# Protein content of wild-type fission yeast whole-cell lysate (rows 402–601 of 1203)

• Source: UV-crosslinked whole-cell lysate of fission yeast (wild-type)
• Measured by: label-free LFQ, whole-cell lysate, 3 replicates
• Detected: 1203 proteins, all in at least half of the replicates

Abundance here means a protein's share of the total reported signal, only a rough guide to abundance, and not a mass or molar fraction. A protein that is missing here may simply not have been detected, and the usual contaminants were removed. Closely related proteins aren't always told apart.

| Rank | Symbol | Accession | Description | Share (%) | Found in |
| --- | --- | --- | --- | --- | --- |
| 402 | lcf1 | O60135 | Long-chain-fatty-acid--CoA ligase 1 | 0.034 | 3/3 |
| 403 | SPAC1093.02 | Q9UTQ1 | Probable pyridoxamine 5'-phosphate oxidase | 0.034 | 3/3 |
| 404 | acp2 | Q9HGP5 | F-actin-capping protein subunit beta | 0.033 | 3/3 |
| 405 | shm2 | Q10104 | Serine hydroxymethyltransferase, mitochondrial | 0.033 | 3/3 |
| 406 | SPAC22G7.01c | Q09795 | Uncharacterized peptidase C22G7.01c | 0.033 | 3/3 |
| 407 | eif3f | O43060 | Eukaryotic translation initiation factor 3 subunit F | 0.033 | 3/3 |
| 408 | chc1 | Q10161 | Probable clathrin heavy chain | 0.033 | 3/3 |
| 409 | sod2 | Q9UQX0 | Superoxide dismutase [Mn], mitochondrial | 0.033 | 3/3 |
| 410 | SPBC1703.13c | Q9P7V8 | Probable mitochondrial phosphate carrier protein | 0.032 | 3/3 |
| 411 | eif3h | Q9UT48 | Eukaryotic translation initiation factor 3 subunit H | 0.032 | 3/3 |
| 412 | mug64 | Q10253 | Meiotically up-regulated gene 64 protein | 0.032 | 3/3 |
| 413 | gas2 | Q9USU5 | 1,3-beta-glucanosyltransferase gas2 | 0.032 | 3/3 |
| 414 | SPBC12C2.04 | Q09745 | Uncharacterized protein C12C2.04 | 0.032 | 3/3 |
| 415 | SPAC1805.16c | Q9UTG1 | Putative purine nucleoside phosphorylase | 0.032 | 3/3 |
| 416 | gsa1 | P35669 | Glutathione synthetase large chain | 0.031 | 3/3 |
| 417 | rps2602 | Q9UTG4 | Small ribosomal subunit protein eS26B | 0.031 | 3/3 |
| 418 | rpn12 | P50524 | 26S proteasome regulatory subunit rpn12 | 0.031 | 3/3 |
| 419 | end4 | Q9P6L5 | Endocytosis protein end4 | 0.031 | 3/3 |
| 420 | ilv1 | P36620 | Acetolactate synthase, mitochondrial | 0.031 | 3/3 |
| 421 | ura5 | O94331 | Orotate phosphoribosyltransferase | 0.031 | 3/3 |
| 422 | SPBC18E5.07 | O94497 | Uncharacterized serine-rich protein C18E5.07 | 0.031 | 3/3 |
| 423 | SPBC28F2.11 | Q9USU7 | HMG box-containing protein C28F2.11 | 0.03 | 3/3 |
| 424 | cct8 | P78921 | Probable T-complex protein 1 subunit theta | 0.03 | 3/3 |
| 425 | arp2 | Q9UUJ1 | Actin-related protein 2 | 0.03 | 3/3 |
| 426 | SPBC4.06 | Q9USS6 | Probable acid phosphatase SPBC4.06 | 0.03 | 3/3 |
| 427 | sup35 | O74718 | Eukaryotic peptide chain release factor GTP-binding subunit | 0.03 | 3/3 |
| 428 | cdc22 | P36602 | Ribonucleoside-diphosphate reductase large chain | 0.03 | 3/3 |
| 429 | SPBC16H5.12c | O42947 | Uncharacterized protein C16H5.12c | 0.029 | 3/3 |
| 430 | sec14 | Q10137 | Sec14 cytosolic factor | 0.029 | 3/3 |
| 431 | SPCC70.03c | O74524 | Probable proline dehydrogenase, mitochondrial | 0.029 | 3/3 |
| 432 | tom70 | O14217 | Probable mitochondrial import receptor subunit tom70 | 0.028 | 3/3 |
| 433 | pam1 | Q9UQY2 | Probable proteasome subunit beta type-6 | 0.028 | 3/3 |
| 434 | spp27 | O74503 | Upstream activation factor subunit spp27 | 0.028 | 3/3 |
| 435 | mts2 | P36612 | 26S proteasome regulatory subunit 4 homolog | 0.028 | 3/3 |
| 436 | fum1 | O94552 | Fumarate hydratase, mitochondrial | 0.028 | 3/3 |
| 437 | his4 | O94303 | Imidazole glycerol phosphate synthase hisHF | 0.028 | 3/3 |
| 438 | SPBC460.02c | B5BP46 | Putative glutathione S-transferase C460.02c | 0.028 | 3/3 |
| 439 | gar2 | P41891 | Protein gar2 | 0.027 | 3/3 |
| 440 | SPBC13G1.02 | O60064 | Probable mannose-1-phosphate guanyltransferase | 0.027 | 3/3 |
| 441 | rpl2401/rpl2402 | Q92354 | Large ribosomal subunit protein eL24A | 0.027 | 3/3 |
| 442 | str3 | O94350 | Cystathionine beta-lyase | 0.027 | 3/3 |
| 443 | erg26 | O43050 | Sterol-4-alpha-carboxylate 3-dehydrogenase erg26, decarboxylating | 0.027 | 3/3 |
| 444 | rps1001 | O14112 | Small ribosomal subunit protein eS10A | 0.027 | 3/3 |
| 445 | cct2 | Q10147 | Probable T-complex protein 1 subunit beta | 0.027 | 3/3 |
| 446 | SPCC1672.03c | O14057 | Probable guanine deaminase | 0.027 | 3/3 |
| 447 | rpt4 | O74445 | Probable 26S proteasome subunit rpt4 | 0.027 | 3/3 |
| 448 | SPAC1F5.06 | Q10061 | Heat shock protein 70 homolog lhs1 | 0.027 | 3/3 |
| 449 | hem1 | O14092 | 5-aminolevulinate synthase, mitochondrial | 0.027 | 3/3 |
| 450 | cda1 | O13842 | Putative polysaccharide deacetylase | 0.027 | 3/3 |
| 451 | get3 | Q9P7F8 | ATPase get3 | 0.027 | 3/3 |
| 452 | rpl39 | P05767 | Large ribosomal subunit protein eL39 | 0.026 | 3/3 |
| 453 | SPAC1F7.09c | Q09913 | Probable allantoicase | 0.026 | 3/3 |
| 454 | SPBC1683.06c | Q9P6J4 | Uncharacterized protein C1683.06c | 0.026 | 3/3 |
| 455 | uge1 | Q9Y7X5 | UDP-glucose 4-epimerase uge1 | 0.026 | 3/3 |
| 456 | arc1 | P78774 | Actin-related protein 2/3 complex subunit 1 | 0.026 | 3/3 |
| 457 | idi1 | Q10132 | Isopentenyl-diphosphate delta-isomerase | 0.026 | 3/3 |
| 458 | hta2/hta1 | P04910 | Histone H2A-beta | 0.026 | 3/3 |
| 459 | ypt3 | P17610 | GTP-binding protein ypt3 | 0.026 | 3/3 |
| 460 | cox4 | P79010 | Cytochrome c oxidase subunit 4, mitochondrial | 0.026 | 3/3 |
| 461 | ura3 | P32747 | Dihydroorotate dehydrogenase (quinone), mitochondrial | 0.026 | 3/3 |
| 462 | trp1 | Q92370 | Multifunctional tryptophan biosynthesis protein | 0.026 | 3/3 |
| 463 | paa1 | Q9UT08 | Protein phosphatase PP2A regulatory subunit A | 0.026 | 3/3 |
| 464 | fes1 | O43030 | Hsp70 nucleotide exchange factor fes1 | 0.026 | 3/3 |
| 465 | alt1 | Q10334 | Putative alanine aminotransferase | 0.026 | 3/3 |
| 466 | sec21 | P87140 | Probable coatomer subunit gamma | 0.025 | 3/3 |
| 467 | def1 | O43024 | RNA polymerase II degradation factor 1 | 0.025 | 3/3 |
| 468 | SPBC17G9.06c | Q9UUE3 | Putative lysine N-acyltransferase C17G9.06c | 0.025 | 3/3 |
| 469 | rhp23 | O74803 | UV excision repair protein rhp23 | 0.025 | 3/3 |
| 470 | cyp4 | O94273 | Peptidyl-prolyl cis-trans isomerase B | 0.025 | 3/3 |
| 471 | SPBC2D10.11c | P78920 | Putative nucleosome assembly protein C2D10.11C | 0.025 | 3/3 |
| 472 | SPBC16H5.08c | O42943 | Uncharacterized ABC transporter ATP-binding protein C16H5.08c | 0.025 | 3/3 |
| 473 | rpl35a | Q9USG6 | Large ribosomal subunit protein eL33B | 0.025 | 3/3 |
| 474 | SPAC9G1.05 | O14301 | Uncharacterized WD repeat-containing protein C9G1.05 | 0.025 | 3/3 |
| 475 | hts1 | O43011 | Histidine--tRNA ligase, mitochondrial | 0.025 | 3/3 |
| 476 | hom3 | O60163 | Aspartokinase | 0.025 | 3/3 |
| 477 | trp3 | O94582 | Probable anthranilate synthase component 1 | 0.025 | 3/3 |
| 478 | tif35 | P78795 | Eukaryotic translation initiation factor 3 subunit G | 0.025 | 3/3 |
| 479 | pre3 | O43063 | Probable proteasome subunit beta type-1 | 0.024 | 3/3 |
| 480 | sec27 | O42937 | Probable coatomer subunit beta' | 0.024 | 3/3 |
| 481 | smf1 | O59734 | Small nuclear ribonucleoprotein F | 0.024 | 3/3 |
| 482 | SPAC13C5.01c | Q09682 | Probable proteasome subunit alpha type-3 | 0.024 | 3/3 |
| 483 | qrs1 | Q9Y7Y8 | Probable glutamine--tRNA ligase | 0.024 | 3/3 |
| 484 | ura7 | O42644 | CTP synthase | 0.024 | 3/3 |
| 485 | rvb2 | O94692 | RuvB-like helicase 2 | 0.024 | 3/3 |
| 486 | pro3 | Q9P7Y7 | Pyrroline-5-carboxylate reductase | 0.024 | 3/3 |
| 487 | sum1 | P79083 | Eukaryotic translation initiation factor 3 subunit I | 0.024 | 3/3 |
| 488 | ptf1 | Q9P6N2 | Pdp3-interacting factor 1 | 0.024 | 3/3 |
| 489 | hob1 | O74352 | Protein hob1 | 0.024 | 3/3 |
| 490 | rpl2702 | O74538 | Large ribosomal subunit protein eL27B | 0.024 | 3/3 |
| 491 | met9 | Q10258 | Methylenetetrahydrofolate reductase 1 | 0.024 | 3/3 |
| 492 | rna1 | P41391 | Ran GTPase-activating protein 1 | 0.024 | 3/3 |
| 493 | rpn6 | Q9P7S2 | Probable 26S proteasome regulatory subunit rpn6 | 0.023 | 3/3 |
| 494 | acp1 | Q10434 | F-actin-capping protein subunit alpha | 0.023 | 3/3 |
| 495 | SPBP8B7.18c | O94266 | Putative hydroxymethylpyrimidine/phosphomethylpyrimidine kinase 2 | 0.023 | 3/3 |
| 496 | SPBC800.10c | Q9HGL2 | Uncharacterized calcium-binding protein C800.10c | 0.023 | 3/3 |
| 497 | SPAC56F8.03 | Q10251 | Eukaryotic translation initiation factor 5B | 0.023 | 3/3 |
| 498 | mgl1 | O94305 | Putative monoglyceride lipase | 0.023 | 3/3 |
| 499 | gpd2 | Q09845 | Glycerol-3-phosphate dehydrogenase [NAD(+)] 2 | 0.023 | 3/3 |
| 500 | SPAC29E6.06c | Q09860 | Probable cysteine--tRNA ligase | 0.023 | 3/3 |
| 501 | mtd1 | Q9P786 | Methylenetetrahydrofolate dehydrogenase [NAD(+)] | 0.023 | 3/3 |
| 502 | snd1 | Q9Y7U7 | Staphylococcal nuclease domain-containing protein 1 | 0.023 | 3/3 |
| 503 | rpl1701 | O14339 | Large ribosomal subunit protein uL22A | 0.022 | 3/3 |
| 504 | nop58 | Q9P7S7 | Nucleolar protein 58 | 0.022 | 3/3 |
| 505 | vma10 | O74174 | V-type proton ATPase subunit G | 0.022 | 3/3 |
| 506 | cct3 | O74341 | T-complex protein 1 subunit gamma | 0.022 | 3/3 |
| 507 | SPAC5H10.10 | Q09671 | Putative NADPH dehydrogenase C5H10.10 | 0.022 | 3/3 |
| 508 | rps2501/rps2502 | O74172 | Small ribosomal subunit protein eS25B | 0.022 | 2/3 |
| 509 | sla1 | P87058 | La protein homolog | 0.022 | 3/3 |
| 510 | pup2 | Q9UT97 | Probable proteasome subunit alpha type-5 | 0.022 | 2/3 |
| 511 | dph1 | Q10169 | Deubiquitination-protection protein dph1 | 0.022 | 3/3 |
| 512 | rvb1 | Q9C0X6 | RuvB-like helicase 1 | 0.022 | 3/3 |
| 513 | zta1 | O74489 | Probable quinone oxidoreductase | 0.022 | 3/3 |
| 514 | SPAC24B11.05 | Q09893 | Uncharacterized protein C24B11.05 | 0.022 | 3/3 |
| 515 | SPAC20G8.04c | P87111 | Probable electron transfer flavoprotein-ubiquinone oxidoreductase, mitochondrial | 0.022 | 3/3 |
| 516 | rib5 | Q9Y7P0 | Riboflavin synthase | 0.022 | 2/3 |
| 517 | sou1 | Q9Y6Z9 | Sorbose reductase sou1 | 0.022 | 3/3 |
| 518 | fft2 | O74842 | ATP-dependent helicase fft2 | 0.021 | 2/3 |
| 519 | ost1 | Q10176 | Dolichyl-diphosphooligosaccharide--protein glycosyltransferase subunit 1 | 0.021 | 3/3 |
| 520 | SPAC4H3.07c | Q10215 | Putative thiosulfate sulfurtransferase, mitochondrial | 0.021 | 3/3 |
| 521 | tif451 | P78954 | Eukaryotic translation initiation factor 4E-1 | 0.021 | 3/3 |
| 522 | hnt1 | O94586 | Adenosine 5'-monophosphoramidase hnt1 | 0.021 | 3/3 |
| 523 | atp4 | O94373 | ATP synthase subunit 4, mitochondrial | 0.021 | 3/3 |
| 524 | SPBC23E6.06c | O60181 | 3,4-dihydroxy-2-butanone 4-phosphate synthase | 0.021 | 3/3 |
| 525 | rnc1 | O74919 | RNA-binding protein rnc1 | 0.02 | 3/3 |
| 526 | pre10 | O59770 | Probable proteasome subunit alpha type-7 | 0.02 | 3/3 |
| 527 | mrp4 | O13970 | Small ribosomal subunit protein uS2m | 0.02 | 2/3 |
| 528 | SPBC646.16 | O94517 | Probable proteasome subunit alpha type-1 | 0.02 | 3/3 |
| 529 | smi1 | O14362 | Cell wall biosynthesis/cell cycle regulator smi1 | 0.02 | 3/3 |
| 530 | hem2 | P78974 | Delta-aminolevulinic acid dehydratase | 0.02 | 3/3 |
| 531 | SPBC1539.07c | P78870 | Probable S-(hydroxymethyl)glutathione dehydrogenase 1 | 0.02 | 3/3 |
| 532 | thi4 | P40386 | Probable thiamine biosynthetic bifunctional enzyme | 0.02 | 3/3 |
| 533 | apt1 | O42842 | Adenine phosphoribosyltransferase | 0.019 | 3/3 |
| 534 | SPBC543.02c | Q9HGM9 | DnaJ homolog subfamily C member 7 homolog | 0.019 | 3/3 |
| 535 | SPAC2E11.16c | O14081 | Putative alpha,alpha-trehalose-phosphate synthase [UDP-forming] 106 kDa subunit | 0.019 | 3/3 |
| 536 | cox17 | Q9P7Z7 | Cytochrome c oxidase copper chaperone | 0.019 | 2/3 |
| 537 | vtc4 | P78810 | Vacuolar transporter chaperone complex subunit 4 | 0.019 | 3/3 |
| 538 | SPBC26H8.11c | O74793 | Uncharacterized protein C26H8.11c | 0.019 | 3/3 |
| 539 | SPBC577.10 | Q9USQ9 | Probable proteasome subunit beta type-7 | 0.019 | 3/3 |
| 540 | tps1 | P40387 | Alpha,alpha-trehalose-phosphate synthase [UDP-forming] | 0.019 | 3/3 |
| 541 | hsp16 | O14368 | Heat shock protein 16 | 0.018 | 3/3 |
| 542 | SPBC1711.08 | Q9P782 | Uncharacterized protein C1711.08 | 0.018 | 3/3 |
| 543 | pcn1 | Q03392 | Proliferating cell nuclear antigen | 0.018 | 3/3 |
| 544 | ntf2 | Q10100 | Nuclear transport factor 2 | 0.018 | 3/3 |
| 545 | SPBC1677.03c | O94634 | Threonine dehydratase, mitochondrial | 0.018 | 3/3 |
| 546 | gcs1 | Q09768 | Glutamate--cysteine ligase | 0.018 | 3/3 |
| 547 | tuf1 | Q9Y700 | Elongation factor Tu, mitochondrial | 0.018 | 3/3 |
| 548 | arc5 | Q10316 | Actin-related protein 2/3 complex subunit 5 | 0.018 | 3/3 |
| 549 | ppe1 | P36614 | Serine/threonine-protein phosphatase ppe1 | 0.018 | 3/3 |
| 550 | rpn2 | O74762 | 26S proteasome regulatory subunit rpn2 | 0.018 | 3/3 |
| 551 | rps2401 | O13784 | Small ribosomal subunit protein eS24A | 0.018 | 3/3 |
| 552 | pts1 | P30655 | Probable proteasome subunit beta type-5 | 0.018 | 3/3 |
| 553 | ypt5 | P36586 | GTP-binding protein ypt5 | 0.018 | 3/3 |
| 554 | his5 | P40374 | Imidazoleglycerol-phosphate dehydratase | 0.018 | 3/3 |
| 555 | rpn11 | P41878 | 26S proteasome regulatory subunit rpn11 | 0.018 | 3/3 |
| 556 | ste13 | Q09181 | Putative ATP-dependent RNA helicase ste13 | 0.017 | 3/3 |
| 557 | zpr1 | O13724 | Zinc finger chaperone zpr1 | 0.017 | 3/3 |
| 558 | SPCC1259.09c | O94709 | Probable pyruvate dehydrogenase protein X component, mitochondrial | 0.017 | 3/3 |
| 559 | nxt3 | O94260 | Putative G3BP-like protein | 0.017 | 3/3 |
| 560 | rpl2102 | O42706 | Large ribosomal subunit protein eL21B | 0.017 | 2/3 |
| 561 | fio1 | Q09920 | Iron transport multicopper oxidase fio1 | 0.017 | 3/3 |
| 562 | SPAC1039.06 | Q9US35 | D-serine dehydratase | 0.017 | 3/3 |
| 563 | SPAC644.05c | Q9P6Q5 | Probable deoxyuridine 5'-triphosphate nucleotidohydrolase | 0.017 | 3/3 |
| 564 | SPBC776.07 | O94675 | Mitochondrial acidic protein mam33 | 0.017 | 3/3 |
| 565 | SPBC354.07c | O43021 | Oxysterol-binding protein homolog C354.07c | 0.017 | 3/3 |
| 566 | atp5 | O74479 | ATP synthase subunit 5, mitochondrial | 0.017 | 3/3 |
| 567 | tpp1 | P78875 | Trehalose-phosphatase | 0.017 | 3/3 |
| 568 | rpt3 | O74894 | 26S proteasome regulatory subunit 6B homolog | 0.017 | 3/3 |
| 569 | rps2802/rps2801 | P0CT80 | Small ribosomal subunit protein eS28B | 0.017 | 3/3 |
| 570 | cmb1 | Q10241 | Cytosine-containing mismatch-binding protein 1 | 0.017 | 3/3 |
| 571 | SPBC4F6.05c | O42707 | L-type lectin-like domain-containing protein C4F6.05c | 0.017 | 3/3 |
| 572 | sds23 | Q09826 | Protein sds23/moc1 | 0.017 | 3/3 |
| 573 | SPAC23A1.17 | O42854 | SH3 domain-containing protein C23A1.17 | 0.017 | 3/3 |
| 574 | tum1 | Q9USJ1 | Probable 3-mercaptopyruvate sulfurtransferase | 0.016 | 3/3 |
| 575 | SPCC794.11c | P78813 | ENTH domain-containing protein C794.11c | 0.016 | 3/3 |
| 576 | spt16 | O94267 | FACT complex subunit spt16 | 0.016 | 3/3 |
| 577 | plb2 | Q9UTH5 | Probable lysophospholipase 2 | 0.016 | 3/3 |
| 578 | SPAC27D7.06 | P78790 | Probable electron transfer flavoprotein subunit alpha, mitochondrial | 0.016 | 3/3 |
| 579 | pro1 | Q9UT44 | Probable gamma-glutamyl phosphate reductase | 0.016 | 3/3 |
| 580 | SPAC1B3.01c | O13867 | Uracil phosphoribosyltransferase 1 | 0.016 | 3/3 |
| 581 | rpl2801 | P57728 | Large ribosomal subunit protein uL15B | 0.016 | 3/3 |
| 582 | pup1 | Q09841 | Probable proteasome subunit beta type-2 | 0.016 | 3/3 |
| 583 | SPBC1198.05 | Q9P6I5 | Guanylate kinase | 0.016 | 3/3 |
| 584 | osm1 | O13755 | Fumarate reductase | 0.016 | 3/3 |
| 585 | rki1 | Q9UTL3 | Ribose-5-phosphate isomerase | 0.016 | 3/3 |
| 586 | SPAC30C2.08 | Q9P6K3 | CUB1 family protein C30C2.08 | 0.015 | 3/3 |
| 587 | isp6 | P40903 | Sexual differentiation process putative subtilase-type proteinase isp6 | 0.015 | 3/3 |
| 588 | pre8 | O94579 | Probable proteasome subunit alpha type-2 | 0.015 | 3/3 |
| 589 | rps3002/rps3001 | P0CT63 | Small ribosomal subunit protein eS30B | 0.015 | 3/3 |
| 590 | tpp2 | Q9UT05 | Tripeptidyl-peptidase 2 homolog | 0.015 | 3/3 |
| 591 | rpl3802 | Q09900 | Large ribosomal subunit protein eL38B | 0.015 | 3/3 |
| 592 | rps21 | P05764 | Small ribosomal subunit protein eS21 | 0.015 | 3/3 |
| 593 | arg5 | O60060 | Carbamoyl phosphate synthase arginine-specific small chain | 0.015 | 3/3 |
| 594 | glo3 | Q10367 | ADP-ribosylation factor GTPase-activating protein glo3 | 0.015 | 3/3 |
| 595 | cam2 | O14008 | Myosin 1 light chain cam2 | 0.015 | 3/3 |
| 596 | wbp1 | O59866 | Dolichyl-diphosphooligosaccharide--protein glycosyltransferase subunit wbp1 | 0.015 | 3/3 |
| 597 | cct5 | Q9UTM4 | T-complex protein 1 subunit epsilon | 0.015 | 3/3 |
| 598 | hem13 | Q9UTE2 | Probable oxygen-dependent coproporphyrinogen-III oxidase | 0.015 | 3/3 |
| 599 | scs22 | Q10484 | Vesicle-associated membrane protein-associated protein scs22 | 0.015 | 3/3 |
| 600 | vps1 | Q9URZ5 | Vacuolar protein sorting-associated protein 1 | 0.015 | 3/3 |
| 601 | isn1 | O14349 | IMP-specific 5'-nucleotidase 1 | 0.015 | 3/3 |